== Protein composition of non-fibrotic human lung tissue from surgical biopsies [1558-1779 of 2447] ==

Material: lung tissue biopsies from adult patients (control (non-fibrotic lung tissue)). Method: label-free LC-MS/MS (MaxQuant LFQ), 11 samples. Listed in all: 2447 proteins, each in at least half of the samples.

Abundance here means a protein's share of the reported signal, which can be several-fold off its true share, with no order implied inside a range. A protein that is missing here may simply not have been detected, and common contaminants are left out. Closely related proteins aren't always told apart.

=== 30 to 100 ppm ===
gene_name	name
ABCF1	ATP-binding cassette sub-family F member 1
ALDH4A1	Delta-1-pyrroline-5-carboxylate dehydrogenase, mitochondrial
ANKFY1	Rabankyrin-5
AQP1	Aquaporin-1
ARL8A	ADP-ribosylation factor-like protein 8A
AZGP1	Zinc-alpha-2-glycoprotein
BACC1	BPTF-associated chromatin complex component 1
C1QB	Complement C1q subcomponent subunit B
CDH5	Cadherin-5
COLGALT1	Procollagen galactosyltransferase 1
DBT	Lipoamide acyltransferase component of branched-chain alpha-keto acid dehydrogenase complex, mitochondrial
DDX6	Probable ATP-dependent RNA helicase DDX6
DYNLL2	Dynein light chain 2, cytoplasmic
EIF2AK2	Interferon-induced, double-stranded RNA-activated protein kinase
EIF3D	Eukaryotic translation initiation factor 3 subunit D
EIF3H	Eukaryotic translation initiation factor 3 subunit H
EIF3L	Eukaryotic translation initiation factor 3 subunit L
EIF4G2	Eukaryotic translation initiation factor 4 gamma 2
ELOB	Elongin-B
EPN1	Epsin-1
FKBP5	Peptidyl-prolyl cis-trans isomerase FKBP5
GCN1	Stalled ribosome sensor GCN1
GPNMB	Transmembrane glycoprotein NMB
HEXA	Beta-hexosaminidase subunit alpha
HPGD	15-hydroxyprostaglandin dehydrogenase [NAD(+)]
LARS1	Leucine--tRNA ligase, cytoplasmic
LONP1	Lon protease homolog, mitochondrial
LSM3	U6 snRNA-associated Sm-like protein LSm3
LYN	Tyrosine-protein kinase Lyn
MAP1B	Microtubule-associated protein 1B
MCTS1	Malignant T-cell-amplified sequence 1
MTCH2	Mitochondrial carrier homolog 2
MYL1	Myosin light chain 1/3, skeletal muscle isoform
NASP	Nuclear autoantigenic sperm protein
NCKAP1	Nck-associated protein 1
NDUFV1	NADH dehydrogenase [ubiquinone] flavoprotein 1, mitochondrial
NIBAN1	Protein Niban 1
NUCKS1	Nuclear ubiquitous casein and cyclin-dependent kinase substrate 1
OCLN	Occludin
OPA1	Dynamin-like GTPase OPA1, mitochondrial
POGLUT3	Protein O-glucosyltransferase 3
PON1	Serum paraoxonase/arylesterase 1
PPP5C	Serine/threonine-protein phosphatase 5
PRPSAP2	Phosphoribosyl pyrophosphate synthase-associated protein 2
PSMB10	Proteasome subunit beta type-10
PSMB6	Proteasome subunit beta type-6
PTK7	Inactive tyrosine-protein kinase 7
PYCARD	Apoptosis-associated speck-like protein containing a CARD
PYM1	Partner of Y14 and mago
RAI14	Ankycorbin
RPS24	Small ribosomal subunit protein eS24
SBDS	Ribosome maturation protein SBDS
SF3A3	Splicing factor 3A subunit 3
SLC27A3	Long-chain fatty acid transport protein 3
SNCG	Gamma-synuclein
SNRNP200	U5 small nuclear ribonucleoprotein 200 kDa helicase
SUGT1	Protein SGT1 homolog
TAX1BP3	Tax1-binding protein 3
THBD	Thrombomodulin
TPPP	Tubulin polymerization-promoting protein
TSPO	Translocator protein
TST	Thiosulfate sulfurtransferase
U2AF1/U2AF1L4	Splicing factor U2AF 35 kDa subunit
UFL1	E3 UFM1-protein ligase 1
UPF1	Regulator of nonsense transcripts 1
ZNF185	Zinc finger protein 185

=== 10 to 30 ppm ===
gene	protein_name
ABI1	Abl interactor 1
ACADS	Short-chain specific acyl-CoA dehydrogenase, mitochondrial
ACADSB	Short/branched chain specific acyl-CoA dehydrogenase, mitochondrial
ACP5	Tartrate-resistant acid phosphatase type 5
ACSL3	Fatty acid CoA ligase Acsl3
ADAM10	Disintegrin and metalloproteinase domain-containing protein 10
ADD2	Beta-adducin
AGO1/AGO4	Protein argonaute-1
AHSP	Alpha-hemoglobin-stabilizing protein
ANO6	Anoctamin-6
ANP32E	Acidic leucine-rich nuclear phosphoprotein 32 family member E
AP1M1	AP-1 complex subunit mu-1
AP3B1	AP-3 complex subunit beta-1
ARF6	ADP-ribosylation factor 6
ARFIP1	Arfaptin-1
ARPC1A	Actin-related protein 2/3 complex subunit 1A
ATP6V0D1	V-type proton ATPase subunit d 1
BCAT2	Branched-chain-amino-acid aminotransferase, mitochondrial
BCLAF1	Bcl-2-associated transcription factor 1
BLMH	Bleomycin hydrolase
C1QC	Complement C1q subcomponent subunit C
CAMK2G	Calcium/calmodulin-dependent protein kinase type II subunit gamma
CAMP	Cathelicidin antimicrobial peptide
CARS1	Cysteine--tRNA ligase, cytoplasmic
CCDC6	Coiled-coil domain-containing protein 6
CD93	Complement component C1q receptor
CDH11	Cadherin-11
CHTOP	Chromatin target of PRMT1 protein
CMAS	N-acylneuraminate cytidylyltransferase
COBLL1	Cordon-bleu protein-like 1
COL21A1	Collagen alpha-1(XXI) chain
COMP	Cartilage oligomeric matrix protein
COPS2	COP9 signalosome complex subunit 2
COPS3	COP9 signalosome complex subunit 3
COPS6	COP9 signalosome complex subunit 6
CPSF6	Cleavage and polyadenylation specificity factor subunit 6
CRKL	Crk-like protein
CSE1L	Exportin-2
CYRIB	CYFIP-related Rac1 interactor B
DCTN4	Dynactin subunit 4
DENR	Density-regulated protein
DIABLO	Diablo IAP-binding mitochondrial protein
DLD	Dihydrolipoyl dehydrogenase, mitochondrial
DMD	Dystrophin
DNAJA1	DnaJ homolog subfamily A member 1
DNM1L	Dynamin-1-like protein
DPM1	Dolichol-phosphate mannosyltransferase subunit 1
DYNC1LI1	Cytoplasmic dynein 1 light intermediate chain 1
EDF1	Endothelial differentiation-related factor 1
EIF1	Eukaryotic translation initiation factor 1
EIF1AX/EIF1AY	Eukaryotic translation initiation factor 1A, X-chromosomal
ELANE	Neutrophil elastase
ELOC	Elongin-C
ENDOD1	Endonuclease domain-containing 1 protein
EPB41L5	Band 4.1-like protein 5
EPS8L2	Epidermal growth factor receptor kinase substrate 8-like protein 2
ERO1A	ERO1-like protein alpha
EXOC8	Exocyst complex component 8
FIS1	Mitochondrial fission 1 protein
FKBP4	Peptidyl-prolyl cis-trans isomerase FKBP4
FMOD	Fibromodulin
FN3K	Fructosamine-3-kinase
FOLR2	Folate receptor beta
FXR1	RNA-binding protein FXR1
FYCO1	FYVE and coiled-coil domain-containing protein 1
GBP2	Guanylate-binding protein 2
GET3	ATPase GET3
GLS	Glutaminase kidney isoform, mitochondrial
GNAI1	Guanine nucleotide-binding protein G(i) subunit alpha-1
GNAI3	Guanine nucleotide-binding protein G(i) subunit alpha-3
GSTM1	Glutathione S-transferase Mu 1
GUK1	Guanylate kinase
HACD3	Very-long-chain (3R)-3-hydroxyacyl-CoA dehydratase 3
HDGFL3	Hepatoma-derived growth factor-related protein 3
IGKV4-1	Immunoglobulin kappa variable 4-1
IQGAP2	Ras GTPase-activating-like protein IQGAP2
ITGA6	Integrin alpha-6
JCAD	Junctional cadherin 5-associated protein
LAMTOR2	Ragulator complex protein LAMTOR2
LAMTOR3	Ragulator complex protein LAMTOR3
LEMD2	LEM domain-containing protein 2
LGMN	Legumain
LHPP	Phospholysine phosphohistidine inorganic pyrophosphate phosphatase
LRBA	Lipopolysaccharide-responsive and beige-like anchor protein
MAGOHB	Protein mago nashi homolog 2
MAP2K2	Dual specificity mitogen-activated protein kinase kinase 2
MARS1	Methionine--tRNA ligase, cytoplasmic
MGST1	Microsomal glutathione S-transferase 1
MOB1A	MOB kinase activator 1A
MPI	Mannose-6-phosphate isomerase
MUSTN1	Musculoskeletal embryonic nuclear protein 1
MYO1G	Unconventional myosin-Ig
NACA	Nascent polypeptide-associated complex subunit alpha
NECAP2	Adaptin ear-binding coat-associated protein 2
NEK7	Serine/threonine-protein kinase Nek7
OXCT1	Succinyl-CoA:3-ketoacid coenzyme A transferase 1, mitochondrial
PCNA	Proliferating cell nuclear antigen
PCOLCE	Procollagen C-endopeptidase enhancer 1
PF4	Platelet factor 4
PFAS	Phosphoribosylformylglycinamidine synthase
PFDN1	Prefoldin subunit 1
PFDN5	Prefoldin subunit 5
PGRMC2	Membrane-associated progesterone receptor component 2
PIP4K2A	Phosphatidylinositol 5-phosphate 4-kinase type-2 alpha
PLXNB2	Plexin-B2
POLR2B	DNA-directed RNA polymerase II subunit RPB2
PPA2	Inorganic pyrophosphatase 2, mitochondrial
PPFIBP1	Liprin-beta-1
PPIL1	Peptidyl-prolyl cis-trans isomerase-like 1
PROS1	Vitamin K-dependent protein S
PRPF8	Pre-mRNA-processing-splicing factor 8
PSPC1	Paraspeckle component 1
PTPN1	Tyrosine-protein phosphatase non-receptor type 1
RAB18	Ras-related protein Rab-18
RAB5B	Ras-related protein Rab-5B
RMDN3	Regulator of microtubule dynamics protein 3
RO60	RNA-binding protein RO60
RPA1	Replication protein A 70 kDa DNA-binding subunit
RPE	Ribulose-phosphate 3-epimerase
RPL34	Large ribosomal subunit protein eL34
RRAS2	Ras-related protein R-Ras2
RUFY1	RUN and FYVE domain-containing protein 1
SH3KBP1	SH3 domain-containing kinase-binding protein 1
SKP1	S-phase kinase-associated protein 1
SLC3A2	Amino acid transporter heavy chain SLC3A2
SNX9	Sorting nexin-9
SORD	Sorbitol dehydrogenase
SPCS2	Signal peptidase complex subunit 2
SRC	Proto-oncogene tyrosine-protein kinase Src
SRPRB	Signal recognition particle receptor subunit beta
SRRT	Serrate RNA effector molecule homolog
SRSF10	Serine/arginine-rich splicing factor 10
SRSF9	Serine/arginine-rich splicing factor 9
STAT5B	Signal transducer and activator of transcription 5B
STT3B	Dolichyl-diphosphooligosaccharide--protein glycosyltransferase subunit STT3B
STX12	Syntaxin-12
SYNE2	Nesprin-2
TAP2	Antigen peptide transporter 2
TCEAL3/TCEAL5/TCEAL6	Transcription elongation factor A protein-like 3
THUMPD1	THUMP domain-containing protein 1
TOLLIP	Toll-interacting protein
TOMM70	Mitochondrial import receptor subunit TOM70
TP53I3	Quinone oxidoreductase PIG3
TWF1	Twinfilin-1
TXNRD1	Thioredoxin reductase 1, cytoplasmic
U2AF2	Splicing factor U2AF 65 kDa subunit
UBA6	Ubiquitin-like modifier-activating enzyme 6
UCHL1	Ubiquitin carboxyl-terminal hydrolase isozyme L1
UNC45A	Protein unc-45 homolog A
UQCRB	Cytochrome b-c1 complex subunit 7
USP47	Ubiquitin carboxyl-terminal hydrolase 47
USP9X	Ubiquitin carboxyl-terminal hydrolase 9X
VPS26A	Vacuolar protein sorting-associated protein 26A
VWA5A	von Willebrand factor A domain-containing protein 5A
WASHC2C/WASHC2A	WASH complex subunit 2C
WDFY1	WD repeat and FYVE domain-containing protein 1